Trypanosoma cruzi Cytoskeleton-associated protein CAP5.5 (TCDM_05540)

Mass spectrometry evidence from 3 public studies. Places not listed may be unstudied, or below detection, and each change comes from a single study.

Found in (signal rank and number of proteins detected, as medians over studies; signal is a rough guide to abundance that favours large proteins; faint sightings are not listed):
cultured cells (Trypanosoma cruzi with Rattus norvegicus) | no. 33 of 3100 (1 study)
cultured cells | no. 87 of 3200 (3 studies, 21 to 210)
cultured cells | no. 380 of 1900 (1 study)

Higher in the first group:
metacyclic trypomastigotes vs epimastigotes, in Trypanosoma cruzi Sylvio X10 metacyclic trypomastigotes purified from culture vs Trypanosoma cruzi Sylvio X10 epimastigotes from axenic culture: 1.9x (n=4)
amastigotes vs epimastigotes, in Trypanosoma cruzi Sylvio X10 amastigotes purified from infected H9-C2 cardiomyocyte cultures vs Trypanosoma cruzi Sylvio X10 epimastigotes from axenic culture: 1.7x (n=4)
cell-derived trypomastigotes vs epimastigotes, in Trypanosoma cruzi Sylvio X10 cell culture-derived trypomastigotes from infected H9-C2 cardiomyocyte cultures vs Trypanosoma cruzi Sylvio X10 epimastigotes from axenic culture: 1.4x (n=4)